== Homo sapiens KMT2C, Histone-lysine N-methyltransferase 2C ==

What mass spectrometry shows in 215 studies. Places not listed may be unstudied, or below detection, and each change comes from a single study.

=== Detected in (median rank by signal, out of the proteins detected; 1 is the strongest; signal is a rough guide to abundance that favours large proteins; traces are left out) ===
* RCC4 cells [#290 of 6300 (1 study)]
* HGEK-16 gingival keratinocytes (Homo sapiens with Aggregatibacter aphrophilus) [#390 of 3300 (1 study)]
* HGEK-16 gingival keratinocytes (Homo sapiens with Aggregatibacter actinomycetemcomitans) [#430 of 3300 (1 study)]
* HGEK-16 gingival keratinocytes [#470 of 3100 (1 study)]
* hair shaft [#180 of 440 (1 study)]
* HGEK-16 gingival keratinocytes (Homo sapiens with Aggregatibacter aphrophilus with Aggregatibacter actinomycetemcomitans) [#510 of 3300 (1 study)]
* Panc-1 cells [#750 of 6600 (3 studies, 480 to 5500)]
* RC-K8 cells [#860 of 7800 (1 study)]
* AMO-1 cells [#720 of 5300 (1 study)]
* OCI-Ly1 cells [#1100 of 7900 (1 study)]
* UT-7 cells [#1300 of 5900 (1 study)]
* cultured breast cell line [#1600 of 6900 (1 study)]
* PL-21 cells [#1500 of 5700 (1 study)]
* KBM-7 cells [#1900 of 7500 (1 study)]
* MM.1S cells [#1600 of 5900 (5 studies, 750 to 3800)]
* NCI-H929 cells [#2100 of 8500 (1 study)]
* JJN-3 cells [#2100 of 8400 (1 study)]
* H441 cells [#1700 of 5500 (2 studies, 470 to 3000)]
* BeWo b30 cells [#1500 of 4000 (1 study)]
* MOLM-13 cells [#1800 of 5800 (1 study)]
* RS4;11 cells [#1800 of 5800 (1 study)]
* glioblastoma stem cells [#1200 of 2500 (1 study)]
* mesenchymal stem cells [#1900 of 6300 (1 study)]
* pancreatic cancer cells [#1900 of 6300 (1 study)]
* SET-2 cells [#1900 of 5900 (1 study)]
* ME-1 cells [#2000 of 5800 (1 study)]
* Jurkat cells [#2400 of 8400 (3 studies, 1500 to 6100)]
* MelJuSo cells [#2200 of 6700 (1 study)]
* OCI-AML3 cells [#2100 of 6000 (1 study)]
* naive pluripotent stem cells [#1800 of 4300 (1 study)]
* skeletal muscle [#2000 of 5100 (1 study)]
* H1299 cells [#2500 of 7500 (2 studies, 2200 to 2800)]
* K562 cells [#2500 of 6900 (7 studies, 840 to 3600)]
* SaOS-2 cells [#2500 of 7000 (1 study)]
* HEL92.1.7 cells [#2300 of 5800 (1 study)]
* EOL-1 cells [#2400 of 5900 (1 study)]
* SD-1 cells [#2400 of 5700 (1 study)]
* keratinocytes [#2000 of 4000 (1 study)]
* Kasumi-1 cells [#2300 of 5000 (2 studies, 2300 to 2400)]
* gastric cancer cell lines [#2800 of 7500 (1 study)]
* OPM-2 cells [#3000 of 8100 (1 study)]
* OCI-AML5 cells [#2500 of 5900 (1 study)]
* MM6 cells [#2600 of 5900 (1 study)]
* D283 Med cells [#3200 of 9600 (1 study)]
* RPTEC/TERT1 cells [#2100 of 4000 (1 study)]
* MOLT-4 cells [#2600 of 6100 (1 study)]
* SIG-M5 cells [#2600 of 5800 (1 study)]
* ML-2 cells [#2700 of 5800 (1 study)]
* KG-1a cells [#2800 of 6000 (1 study)]
* LP-1 cells [#3300 of 8100 (1 study)]
* A2780 cells [#3200 of 7600 (2 studies, 3100 to 3200)]
* PC-3 cells [#3200 of 7500 (5 studies, 620 to 6000)]
* U-87 MG cells [#3200 of 7400 (1 study)]
* Ishikawa cells [#3000 of 6800 (1 study)]
* iPSC-derived cardiac cells [#3100 of 6800 (1 study)]
* KG-1 cells [#2900 of 6000 (1 study)]
* GAMG cells [#3200 of 7400 (1 study)]
* SKM-1 cells [#2900 of 6000 (1 study)]
* glioblastoma cells [#2800 of 5400 (2 studies, 2000 to 3600)]
* HFFF-TERT fibroblasts (Homo sapiens with Human betaherpesvirus 5) [#3400 of 7800 (1 study)]
* HEK293 cells [#3300 of 7200 (11 studies, middle half 1900 to 4100)]
* OVCAR-8 cells [#3200 of 6600 (1 study)]
* PNT1A cells [#3000 of 5300 (1 study)]
* A549-ACE2 cells [#3200 of 6300 (1 study)]
* MCF7 cells [#3300 of 6600 (9 studies, middle half 2300 to 4400)]
* RKO cells [#3600 of 7400 (1 study)]
* VCaP cells [#3500 of 7100 (1 study)]
* medulloblastoma [#3700 of 7700 (2 studies, 2200 to 5200)]
* CD4+ T cells [#3700 of 7700 (1 study)]
* BT-20 cells [#3800 of 8100 (1 study)]
* THP-1 macrophages [#2700 of 4000 (2 studies, 520 to 4900)]
* valve interstitial cells [#3800 of 7600 (1 study)]
* JeKo-1 cells [#3300 of 5500 (1 study)]
* iPSC-derived microglia [#3600 of 6500 (1 study)]
* embryoid bodies [#4400 of 9500 (1 study)]
* HEK293T cells [#4000 of 7800 (9 studies, middle half 3000 to 5100)]
* OCI-AML2 cells [#3500 of 6100 (1 study)]
* U-937 cells [#3700 of 6500 (2 studies, 2300 to 5000)]
* NB4 cells [#3500 of 6000 (1 study)]
* U2OS cells [#4100 of 8000 (3 studies, 4100 to 5500)]
* MCF10A cells [#3800 of 6800 (2 studies, 2800 to 4800)]
* HL-60 cells [#3500 of 5500 (2 studies, 3300 to 3700)]
* iPSC-derived astrocytes (Homo sapiens with JC polyomavirus) [#4100 of 7600 (1 study)]
* PSN1 cells [#4500 of 8900 (1 study)]
* SK-N-BE(2) cells (Homo sapiens with Human alphaherpesvirus 3) [#3500 of 5600 (1 study)]
* MIA PaCa-2 cells [#4000 of 7000 (1 study)]
* A549-ACE2 cells (Homo sapiens with Severe acute respiratory syndrome coronavirus 2) [#3800 of 6300 (1 study)]
* KM12L4a cells [#3600 of 5600 (1 study)]
* HEL cells [#3600 of 5500 (1 study)]
* NB1 cells [#4500 of 8300 (2 studies, 3000 to 5900)]
* T-ALL cells [#4200 of 7500 (1 study)]
* MDA-MB-231 cells [#3700 of 5700 (4 studies, 1700 to 5300)]
* fibroblasts (Homo sapiens with Human betaherpesvirus 5) [#4100 of 6900 (1 study)]
* iPSC-derived cardiomyocytes [#4600 of 8600 (2 studies, 2800 to 6500)]
* SH-SY5Y cells [#4300 of 7500 (7 studies, 770 to 6600)]
* HAP1 cells [#4200 of 7100 (6 studies, 2000 to 5600)]
* skin tumor [#4000 of 6500 (1 study)]
* MV4-11 cells [#4400 of 7700 (2 studies, 2500 to 6300)]
* PEO1 cells [#4000 of 6300 (1 study)]
* BT-474 cells [#4500 of 8000 (2 studies, 3800 to 5200)]
* induced neurons [#4500 of 8000 (2 studies, 2300 to 6700)]
* NALM-6 cells [#4600 of 8100 (1 study)]
* exocrine pancreas [#4200 of 6700 (1 study)]
* MCF7 and T47D cells [#4400 of 7400 (1 study)]
* esophagus [#4000 of 6000 (1 study)]
* SK-MEL-28 cells [#5400 of 11000 (1 study)]
* LM2 cells [#4400 of 7400 (1 study)]
* Mono-Mac-6 cells [#4000 of 6000 (1 study)]
* foreskin fibroblasts [#4900 of 8800 (1 study)]
* ovarian tumor [#4700 of 8100 (2 studies, 3400 to 6100)]
* melanoma cells [#4500 of 7400 (1 study)]
* A549 cells [#4800 of 8100 (5 studies, 1400 to 5600)]
* LS180 cells [#5500 of 11000 (1 study)]
* NCI-H660 cells [#5200 of 9500 (1 study)]
* renal proximal tubular epithelial cells [#4600 of 7500 (1 study)]
* PLB-985 cells [#4100 of 5900 (1 study)]
* MDA-MB-468 cells [#5600 of 11000 (1 study)]
* renal proximal tubular epithelial cells (Homo sapiens with BK polyomavirus) [#4700 of 7500 (1 study)]
* Merkel cell carcinoma xenograft tumor (Homo sapiens with Mus musculus) [#5600 of 11000 (1 study)]
* iPSC-derived neural cells [#4900 of 8300 (1 study)]
* GSC456 glioblastoma stem cells [#4600 of 7000 (1 study)]
* BJ-5ta cells [#4400 of 6400 (1 study)]
* HepG2 cells [#4900 of 8000 (2 studies, 4500 to 5300)]
* HCT116 cells [#5200 of 8700 (4 studies, 4300 to 7000)]
* induced pluripotent stem cells [#5300 of 8800 (4 studies, 4400 to 6600)]
* pancreatic islets [#4700 of 6900 (1 study)]
* Flp-In T-REx 293 cells [#5200 of 8300 (1 study)]
* HMC3 cells [#5100 of 8100 (2 studies, 5100 to 5200)]
* kidney tubular epithelial cells [#5500 of 9200 (1 study)]
* Mast97 cells [#5400 of 8700 (1 study)]
* medulloblastoma tumor [#5200 of 8300 (1 study)]
* MEL202 R625G-DEG cells [#5100 of 7900 (1 study)]
* HT-1080 cells [#5300 of 8500 (2 studies, 5300 to 5400)]
* embryonic stem cells [#5500 of 8900 (1 study)]
* MAST109 cells [#5400 of 8700 (1 study)]
* trophectoderm-like cells [#5500 of 8600 (1 study)]
* urothelial cells (Homo sapiens with BK polyomavirus) [#5200 of 7500 (1 study)]
* iPSC-derived macrophages [#5700 of 9100 (1 study)]
* urothelial cells [#5200 of 7500 (1 study)]
* TT cells [#5400 of 8100 (1 study)]
* 1321N1 cells [#6300 of 11000 (1 study)]
* MD55A3 cells [#5300 of 7700 (1 study)]
* KCNR cells [#5700 of 8700 (1 study)]
* OVCAR-3 cells [#5800 of 8700 (2 studies, 4900 to 6800)]
* Huh7 cells [#6400 of 10000 (2 studies, 6200 to 6600)]
* HT-29 cells [#6200 of 9400 (2 studies, 5900 to 6400)]
* HaCaT cells [#5800 of 8400 (1 study)]
* A549 cells (Homo sapiens with Influenza A virus) [#5900 of 8600 (3 studies, 3500 to 5900)]
* lymphoma cell lines [#6200 of 9100 (1 study)]

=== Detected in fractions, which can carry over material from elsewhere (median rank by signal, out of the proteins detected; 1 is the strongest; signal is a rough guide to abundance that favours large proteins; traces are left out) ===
* BV-173 cells, cell surface [#110 of 2500 (1 study)]
* TOM-1 cells, cell surface [#110 of 2300 (1 study)]
* SEM cells, cell surface [#120 of 2400 (1 study)]
* SUP-B15 cells, cell surface [#130 of 2300 (1 study)]
* L363 cells, cell surface [#210 of 3000 (1 study)]
* ARH-77 cells, cell surface [#230 of 2500 (1 study)]
* AMO-1 cells, cell surface [#430 of 2700 (2 studies, 370 to 490)]
* RPMI 8226 cells, cell surface [#700 of 2900 (2 studies, 690 to 710)]
* HEK293 cells, chromatin [#1300 of 4500 (1 study)]

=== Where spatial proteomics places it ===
* nucleus [NCI-H1568 cells, NCI-H1975 cells, NCI-H2009 cells, NCI-H727 cells, HEK293 cells, iNeurons]
* high-density nucleosol, including ribosome [HCC827 cells, MCF7 cells, U251 cells]

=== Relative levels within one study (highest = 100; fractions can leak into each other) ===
* SK-BR-3 cells 100, HCC70 cells 75, MCF7 cells 73, HCC1569 cells 73, down to HCC1937 cells 50
* TOM-1 cells cell surface 100, SEM cells cell surface 83, BV-173 cells cell surface 61, SUP-B15 cells cell surface 51
* UT-7 cells 100, PL-21 cells 69, ME-1 cells 61, MOLM-13 cells 59, down to THP-1 cells 16
* fractions of blood plasma: depleted of abundant proteins 100
* fractions of neural stem cells: nucleus 100, whole 23, cytosol 13
* fractions of HEK293T cells: REEP5-positive ER membrane vesicles 100, whole 52, microsomes 42

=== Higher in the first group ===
* human 22Rv1 prostate cancer cells vs human RWPE-1 benign prostate epithelial cells; 22Rv1 prostate cancer cells vs benign RWPE-1 cells, both in MEM: 4.6× (n=3)
* embryoid bodies differentiated from human HS980 embryonic stem cells vs human HS980 embryonic stem cells; embryoid body differentiation vs undifferentiated stem cells: 1.4× (n=3)
* FACS-sorted erythroid cells from in vitro differentiation of human CD34+ hematopoietic stem and progenitor cells; orthochromatic stage vs polychromatophilic stage: 2.9× (n=4)
* human HEK293 cells; FLAG-UPF3A overexpression vs wild type: 3.6× (n=4)
* human HEK293T cells; HBO1 overexpression vs empty vector: quantified only in HBO1 overexpression (n=3)
* human HL-60 acute myeloid leukemia cells; venetoclax-azacitidine resistant subline vs parental: 1.6× (n=4)
* H9 human embryonic stem cells differentiating into induced neurons by NGN2 induction; day 6 vs day 0 of neuronal differentiation: 1.4× (n=2)
* H9 human embryonic stem cells differentiating into induced neurons by NGN2 induction; day 12 vs day 0 of neuronal differentiation: 1.4× (n=2)
* human induced pluripotent stem cells 201B7 vs human dermal fibroblasts HDF1388 in culture; iPSC 201B7 vs parental dermal fibroblasts: 3.1× (n=3)
* human iPSC-derived cardiomyocytes; day 60 vs day 5 of maturation, wild type: 3.4× (n=3)
* human KOLF2.1J iPSCs differentiated into neurons in culture; day 3 of neuronal differentiation vs undifferentiated iPSCs: 1.5× (n=5)
* human KOLF2.1J iPSCs differentiated into neurons in culture; day 7 of neuronal differentiation vs undifferentiated iPSCs: 2.8× (n=5)
* human imatinib-resistant ImR K562 cells transduced with shRNA; LIN28A shRNA knockdown vs scrambled shRNA: 1.4× (n=3)
* IL-2 expanded human MAIT cells isolated from blood and cultured; stimulation (anti-CD3/CD28, IL-12, IL-18, 18 h) vs IL-2 only: 1.6× (n=4)
* human MDA-MB-231 triple-negative breast cancer cells; TR-57 (150 nM, 48 h) vs DMSO vehicle: 1.7× (n=11)
* human high-grade serous ovarian cancer cells; MEK inhibitor (72 h) vs DMSO: 1.7× (n=3)
* human PC3 prostate cancer cells vs human RWPE-1 benign prostate epithelial cells; PC3 prostate cancer cells vs benign RWPE-1 cells, both in MEM: 3.3× (n=3)
* retinoic acid-differentiated human SH-SY5Y neuroblastoma cells; BCH-HSP-C01 vs DMSO vehicle, in AP4B1 knockout cells: 1.5× (n=6)
* human THP-1 monocytic cells; 40 nM bis-HTE-dd-cGAMP for 18 h vs untreated: 1.7× (n=4)

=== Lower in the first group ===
* human A549-ACE2 cells; SARS-CoV-2 infection (24 h) vs uninfected: 1.4× (n=2)
* human Calu-3 cells; SARS-CoV-2 infection (24 h) vs mock: 1.6× (n=3)
* 10-week cortical organoids differentiated from human induced pluripotent stem cells vs human induced pluripotent stem cells (UCLiOO017-A-1 line); cortical organoids (IDMA medium) vs undifferentiated iPSCs: quantified only in iPSC (n=3)
* secreted proteins in conditioned medium of cultured human cells; STM METTL3 inhibitor vs DMSO: 1.9× (n=4)
* human GSC456 glioblastoma stem cells; YRDC knockdown vs control knockdown, both in high threonine medium: 2.4× (n=4)
* human HEK293 wild-type cells; hypoxia (1% O2, 1 week) vs normoxia (21% O2): 1.9× (n=3)
* human HMC3 microglial cells; narciclasine (24 h) vs DMSO: 1.6× (n=3)
* human HMC3 microglial cells; Torin2 (24 h) vs DMSO: 1.8× (n=3)
* proliferative early-passage human IMR90 lung fibroblasts; Inflachromene (5 days) vs untreated: 1.8× (n=3)
* proliferative early-passage human IMR90 lung fibroblasts; serum starvation (0.01% FBS, 1 day) vs complete medium: 1.6× (n=3)
* induced hepatocytes differentiated from human iPSCs in culture vs human induced pluripotent stem cells; induced hepatocytes vs iPSCs, both control: 1.6× (n=5)
* human Ff-I01 iPSCs differentiated into hepatocyte-like cells in 2D culture; day 21 of differentiation vs day 0 iPSCs: 1.9× (n=3)
* human MDA-MB-231 breast cancer cells; NEDD4 siRNA knockdown vs control siRNA: 2.2× (n=3)
* human MDA-MB-231 breast cancer cells; palbociclib (7 days) vs DMSO, in serum-containing medium: 1.6× (n=2)
* human MDA-MB-231 breast cancer cells; palbociclib (7 days) vs DMSO, serum-free medium for the last 24 h: 2.1× (n=3)
* human PaTu-8902 pancreatic cancer cells; 500 nM brequinar (7 days) vs DMSO: 1.3× (n=3)
* human PaTu-8902 pancreatic cancer cells; 5 uM brequinar (7 days) vs DMSO: 1.7× (n=3)
* human ReNcell neural stem cells differentiated into neurons; day 8 vs day 0 of neuronal induction, 3D culture: 1.6× (n=2)
* human ReNcell neural stem cells differentiated into neurons; day 18 vs day 0 of neuronal induction, 3D culture: 3.2× (n=2)
* human SH-SY5Y neuroblastoma cells; differentiation for 10 days vs undifferentiated, wild type: 1.9× (n=3)
* human SKBR3 cells; 10-fold excess cysteine vs complete medium (24 h): 1.8× (n=3)

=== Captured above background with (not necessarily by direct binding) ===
* BirA fusion streptavidin pull-downs from human CTV-1 cells; PU.1-BirA vs NLS-BirA: 12× (n=3)
* BirA fusion streptavidin pull-downs from human CTV-1 cells; PU.1 ΔQ-BirA vs NLS-BirA: 9.1× (n=3)
* streptavidin pull-downs of biotinylated proteins from human HAP1 cells; TurboID-PARP7 pull-down vs parental cells without TurboID: quantified only in TurboID-PARP7 (n=3)
* endogenous immunoprecipitations from human HEK293T cells; RBBP5 IP vs IgG control IP: quantified only in RBBP5 IP (n=3)
* streptavidin pull-downs from human HEK293T cells transiently expressing BirA* fusion proteins; BirA*-CoREST1 pull-down vs BirA*-NLS: 3× (n=3)
* streptavidin pull-downs of biotinylated proteins from human HEK293T cells; N-terminal BirA-PAX3-FOXO1 proximity labelling vs BirA alone: quantified only in N-BirA PAX3-FOXO1 (n=4)
* streptavidin pull-downs of biotinylated proteins from human HEK293T cells; C-terminal BirA-PAX3-FOXO1 proximity labelling vs BirA alone: quantified only in C-BirA PAX3-FOXO1 (n=4)
* streptavidin pull-downs of biotinylated proteins from human HEK293T cells expressing BioID-Myc constructs; BioID-Myc-EYA4 pull-down vs BioID-Myc alone: 3.1× (n=4)
* streptavidin pull-downs of biotinylated proteins from human HEK293T cells expressing miniTurbo fusions; NRF2 E79Q miniTurbo pull-down vs NLS-miniTurbo control: 2.9× (n=3)
* streptavidin pull-downs of biotinylated proteins from human HEK293T cells expressing miniTurbo fusions; ZNF746 miniTurbo pull-down (DMSO) vs NLS-miniTurbo control: 23× (n=3)
* anti-Flag BAR pull-downs from human MCF7-Tet-Off cells with inducible ERα-Flag; ERα-Flag BAR without doxycycline vs with doxycycline (ERα-Flag silenced): 3.1× (n=3)
* BAR pull-downs from human MCF7 cells; ERα BAR vs no-primary-antibody control: quantified only in ERα BAR (n=3)
* neutravidin pull-downs of biotinylated proteins from human NB4 cells expressing BirA ligase; C/EBPα p42-BirA vs BirA alone: 6× (n=8)
* neutravidin pull-downs of biotinylated proteins from human NB4 cells expressing BirA ligase; C/EBPα p30-BirA vs BirA alone: 4.1× (n=4)
* streptavidin pull-downs of newly synthesized extracellular matrix proteins from human NCI-H358 lung carcinoma cells grown in decellularized rat lung scaffolds; Ac4GalNAz-labelled pull-down vs vehicle (DMSO) pull-down: quantified only in scaffold Ac4GalNAz (n=3)
* streptavidin pull-downs of newly synthesized extracellular matrix proteins from human NCI-H358 lung carcinoma cell tumoroids; Ac4GalNAz-labelled pull-down vs vehicle (DMSO) pull-down: quantified only in tumoroid Ac4GalNAz (n=4)
* streptavidin pull-downs of BioID fusions from human NCI-H660 cells; FOXA1-BioID vs GFP-BioID: quantified only in FOXA1 bait (n=3)
* streptavidin pull-downs of BioID fusions from human NCI-H660 cells; FOXA2-BioID vs GFP-BioID: quantified only in FOXA2 bait (n=3)
* immunoprecipitates from human U2OS cells; anti-SUMO2/3 IP vs control IgG IP, in SENP3 knockout cells: quantified only in KO SUMO2/3 IP (n=3)
* RIME chromatin pull-downs from human VCaP cells; SUMO2/3 pull-down vs IgG control pull-down, vehicle-treated: quantified only in SUMO DMSO vehicle (n=3)

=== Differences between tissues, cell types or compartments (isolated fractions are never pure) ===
* Homo sapiens CD4+ T cells; nucleus vs cytosol, resting cells: 5.6× higher (n=3)
* Homo sapiens; cultured fibroblasts vs cultured keratinocytes: 3.6× lower (n=5)
* Homo sapiens; foreskin fibroblasts vs HS980 embryonic stem cells: 1.4× higher (n=3)
* Homo sapiens HEK293F cells; nuclear fraction vs cytoplasmic fraction: quantified only in nucleus input (n=4)
* human neural stem cells; nucleus vs whole cell input: 3.6× higher (n=4)
* human neural stem cells; nucleus vs cytosol: 6.7× higher (n=4)

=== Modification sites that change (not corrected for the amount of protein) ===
* K1271 acetylation (Q8NEZ4): human JJN3 multiple myeloma cells; KANSL2 knockout vs wild type: 1.4× higher (n=4)
* K1508 acetylation (Q8NEZ4): human JJN3 multiple myeloma cells; KANSL2 knockout vs wild type: 1.4× higher (n=4)
* K1766 acetylation (Q8NEZ4): human HAP1 cells; HDAC3 knockout with catalytically inactive HDAC3 vs wild type: 1.7× higher (n=3)
* K1766 acetylation (Q8NEZ4): human JJN3 multiple myeloma cells; KANSL2 knockout vs wild type: 1.4× higher (n=4)
* K1772 acetylation (Q8NEZ4): human HAP1 cells; HDAC3 knockout with catalytically inactive HDAC3 vs wild type: 1.5× higher (n=3)
* K1772 acetylation (Q8NEZ4): human JJN3 multiple myeloma cells; KANSL2 knockout vs wild type: 1.6× higher (n=4)
* K2009 acetylation (Q8NEZ4): human HAP1 cells; MS-275 (3 µM, 24 h) vs untreated: 1.4× higher (n=3)
* K2398 acetylation (Q8NEZ4): human JJN3 multiple myeloma cells; KANSL2 knockout vs wild type: 1.4× higher (n=4)
* K2769 acetylation (Q8NEZ4): human HAP1 cells; HDAC3 knockout with catalytically inactive HDAC3 vs wild type: 1.5× higher (n=3)
* K2802 acetylation (Q8NEZ4): human JJN3 multiple myeloma cells; KANSL2 knockout vs wild type: 1.4× higher (n=4)
* K3215 acetylation (Q8NEZ4): human JJN3 multiple myeloma cells; KANSL2 knockout vs wild type: 1.3× higher (n=4)
* K34 acetylation (Q8NEZ4): human HAP1 cells; MS-275 (3 µM, 24 h) vs untreated: 1.6× higher (n=3)
* K3706 acetylation (Q8NEZ4): human HAP1 cells; HDAC3 knockout with catalytically inactive HDAC3 vs wild type: 1.4× higher (n=3)
* K3847 acetylation (Q8NEZ4): human HAP1 cells; MS-275 (3 µM, 24 h) vs untreated: 1.3× higher (n=3)
* K3847 acetylation (Q8NEZ4): human JJN3 multiple myeloma cells; KANSL2 knockout vs wild type: 1.6× higher (n=4)
* S113 phosphorylation (Q8NEZ4): human HaCaT cells; 10% serum (10 min) vs untreated: 1.7× higher (n=4)
* S116 and/or S119 phosphorylation (Q8NEZ4): human OVCAR5 ovarian cancer cells; cisplatin for 24 h vs untreated, V5 control cells: quantified only in V5 cisplatin 24h (n=4)
* S1493 phosphorylation (Q8NEZ4): human DLD-1 cells; 10% serum (10 min) vs untreated: 2.9× higher (n=4)
* S1919 phosphorylation (Q8NEZ4): human BT-474 cells; 10% serum (10 min) vs untreated: 7.9× higher (n=4)
* S1919 phosphorylation (Q8NEZ4): human DLD-1 cells; 10% serum (10 min) vs untreated: 12× higher (n=4)
* S1919 phosphorylation (Q8NEZ4): human HaCaT cells; 10% serum (10 min) vs untreated: 16× higher (n=4)
* S1919 phosphorylation (Q8NEZ4): human ML-1 cells; 10% serum (10 min) vs untreated: 2.7× higher (n=4)
* S1987 phosphorylation (Q8NEZ4): human BL-2 Burkitt lymphoma cells; 30 min anti-IgM stimulation vs unstimulated, both with DMSO solvent: 1.4× lower (n=2)
* S1987 phosphorylation (Q8NEZ4): human RPE1 epithelial cells; DYRK1B-SFB overexpression (doxycycline, 36 h) vs DYRK1B control line: 1.4× lower (n=2)
* S200 phosphorylation (Q8NEZ4): human cardiac myocytes (HCM) in culture; 10% serum (10 min) vs untreated: 2.4× lower (n=4)
* S2068 phosphorylation (Q8NEZ4): human BT-474 cells; 10% serum (10 min) vs untreated: 4.9× higher (n=4)
* S2068 phosphorylation (Q8NEZ4): human cardiac myocytes (HCM) in culture; 10% serum (10 min) vs untreated: 7.1× higher (n=4)
* S2068 phosphorylation (Q8NEZ4): human DLD-1 cells; 10% serum (10 min) vs untreated: 6.6× higher (n=4)
* S2068 phosphorylation (Q8NEZ4): human HaCaT cells; 10% serum (10 min) vs untreated: 7.8× higher (n=4)
* S2068 phosphorylation (Q8NEZ4): human hepatocellular carcinoma cells, phosphopeptide-enriched; glucagon vs vehicle: 8.5× higher (n=4)
* S2068 phosphorylation (Q8NEZ4): human ML-1 cells; 10% serum (10 min) vs untreated: 2.8× higher (n=4)
* S2291 phosphorylation (Q8NEZ4): human OVCAR5 ovarian cancer cells; cisplatin for 24 h vs untreated, V5 control cells: 2.8× lower (n=4)
* S2811 phosphorylation (Q8NEZ4): human pluripotent stem cells differentiating into cerebral organoids; 8 days vs 0 min of differentiation: 1.5× lower (n=4)
* S2828 phosphorylation (Q8NEZ4): human 5637 bladder cancer cells; hypoxia and glucose deprivation vs normoxia and glucose-replete: 2.2× lower (n=3)
* S2828 phosphorylation (Q8NEZ4): human SW-480 colorectal adenocarcinoma cells; LB-100 (4 µM, 12 h) vs untreated: 1.5× lower (n=4)
* S2935 phosphorylation (Q8NEZ4): human MIA PaCa-2 cells; 10% serum (10 min) vs untreated: 180× higher (n=4)
* S2937 phosphorylation (Q8NEZ4): human DLD-1 cells; 10% serum (10 min) vs untreated: 1.6× lower (n=4)
* S2946 phosphorylation (Q8NEZ4): human HaCaT cells; 10% serum (10 min) vs untreated: 140× lower (n=4)
* S3371 phosphorylation (Q8NEZ4): human ML-1 cells; 10% serum (10 min) vs untreated: 13× higher (n=4)
* S3521 phosphorylation (Q8NEZ4): human BT-474 cells; 10% serum (10 min) vs untreated: 32× higher (n=4)
* S3521 phosphorylation (Q8NEZ4): human DLD-1 cells; 10% serum (10 min) vs untreated: 3× higher (n=4)
* S3521 phosphorylation (Q8NEZ4): human MIA PaCa-2 cells; 10% serum (10 min) vs untreated: 3.1× higher (n=4)
* S4034 phosphorylation (Q8NEZ4): human pluripotent stem cells differentiating into cerebral organoids; 4 days vs 0 min of differentiation: 1.4× higher (n=4)
* S4263 phosphorylation (Q8NEZ4): human HaCaT cells; 10% serum (10 min) vs untreated: 14× lower (n=4)
* S4267 phosphorylation (Q8NEZ4): human cardiac myocytes (HCM) in culture; 10% serum (10 min) vs untreated: 1.6× higher (n=4)
* S4267 phosphorylation (Q8NEZ4): human DLD-1 cells; 10% serum (10 min) vs untreated: 1.6× higher (n=4)
* S4267 phosphorylation (Q8NEZ4): human SW-480 colorectal adenocarcinoma cells; LB-100 (4 µM, 12 h) vs untreated: 1.5× lower (n=4)
* S4300 and/or S4304 phosphorylation (Q8NEZ4): human 59M ovarian cancer cells; CT45 siRNA vs control siRNA, carboplatin: quantified only in siCtrl carboplatin (n=4)
* S4300 and/or S4304 phosphorylation (Q8NEZ4): human OVCAR5 ovarian cancer cells; cisplatin for 24 h vs untreated, V5-CT45 cells: 1.5× higher (n=4)
* S46 phosphorylation (Q8NEZ4): human BL-2 Burkitt lymphoma cells; 30 min anti-IgM stimulation vs unstimulated, both with DMSO solvent: 1.5× lower (n=2)
* S46 phosphorylation (Q8NEZ4): human RPE1 epithelial cells; DYRK1B-SFB overexpression (doxycycline, 36 h) vs DYRK1B control line: 2.7× higher (n=2)
* S836 phosphorylation (Q8NEZ4): human BL-2 Burkitt lymphoma cells; 30 min anti-IgM stimulation vs unstimulated, both with DMSO solvent: 1.6× lower (n=2)
* S836 phosphorylation (Q8NEZ4): human PANC-1 pancreatic carcinoma cells; vvDD-IL2 vaccinia virus infection vs mock: 1.5× lower (n=4)
* S859 phosphorylation (Q8NEZ4): human BT-474 cells; 10% serum (10 min) vs untreated: 38× higher (n=4)
* S89 phosphorylation (Q8NEZ4): human OVCAR5 ovarian cancer cells; cisplatin for 24 h vs untreated, V5 control cells: 2.8× higher (n=4)
* S89 phosphorylation (Q8NEZ4): human pancreatic islets from an organ donor; GLP-1 (100 nM) vs buffer with 10 mM glucose: 4.2× higher (n=4)
* S89 phosphorylation (Q8NEZ4): human SU-DHL-4 cells; additional 10% serum (10 min) vs untreated: 12× higher (n=4)
* T2008 phosphorylation (Q8NEZ4): human HaCaT cells; 10% serum (10 min) vs untreated: 7.3× higher (n=4)
* T2137 phosphorylation (Q8NEZ4): human HaCaT cells; 10% serum (10 min) vs untreated: 5.5× higher (n=4)